Arabidopsis thaliana TOM1 (Tobamovirus multiplication protein 1)

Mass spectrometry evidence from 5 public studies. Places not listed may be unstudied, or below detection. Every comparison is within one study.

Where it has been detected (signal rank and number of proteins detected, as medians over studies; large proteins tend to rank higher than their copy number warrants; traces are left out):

  seed — #4100 of 7800 (1 study)
  root — #4100 of 6100 (2 studies, 2800 to 5300)
  whole plant — #5400 of 10000 (1 study)

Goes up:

  nitrogen starvation vs control with nitrogen, in atg8 nine-gene mutant — Arabidopsis thaliana plants — 3.1-fold (n=4)